**2-Phenylglycine**

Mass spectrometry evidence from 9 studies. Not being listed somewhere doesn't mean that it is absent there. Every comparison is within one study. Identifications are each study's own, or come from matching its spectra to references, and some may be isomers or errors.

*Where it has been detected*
- whole animal (Aphaenogaster picea)	1 study
- blood plasma (Homo sapiens)	1 study
- liver (Homo sapiens)	1 study
- feces (Homo sapiens)	1 study
- colorectal cancer cells (Homo sapiens)	1 study
- esophagus (Homo sapiens)	1 study
- blood serum (Mus musculus)	1 study
- extensor digitorum longus muscle (Mus musculus)	1 study
- soleus muscle (Mus musculus)	1 study
- leaf (Oryza sativa)	1 study